APZ42_011300 (Transmembrane 9 superfamily member), Daphnia magna

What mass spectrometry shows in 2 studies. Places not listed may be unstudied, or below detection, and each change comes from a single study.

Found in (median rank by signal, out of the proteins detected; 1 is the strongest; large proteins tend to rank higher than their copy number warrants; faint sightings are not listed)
- whole organism: rank 920 of 2300 (1 study)
- gut: rank 1500 of 5000 (1 study)
- whole body: rank 1700 of 4400 (1 study)